**Family with sequence similarity 32 member A (FAM32A) in Gallus gallus**

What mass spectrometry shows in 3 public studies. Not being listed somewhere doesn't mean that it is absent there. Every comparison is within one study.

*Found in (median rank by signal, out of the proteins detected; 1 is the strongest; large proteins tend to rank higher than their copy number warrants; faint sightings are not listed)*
• DT40 cells — #3200 of 6100 (1 study)
• chondrogenic micromass culture — #3700 of 5900 (1 study)

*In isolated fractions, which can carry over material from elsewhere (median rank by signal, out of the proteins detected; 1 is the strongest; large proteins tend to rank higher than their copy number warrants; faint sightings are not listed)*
• DT40 cells, chromatin — #780 of 4200 (1 study)

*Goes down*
• day 6 vs day 1 of chondrogenic culture, in chondrogenic micromass cultures from chicken embryonic limb bud chondroprogenitor cells: 1.9x (n=3)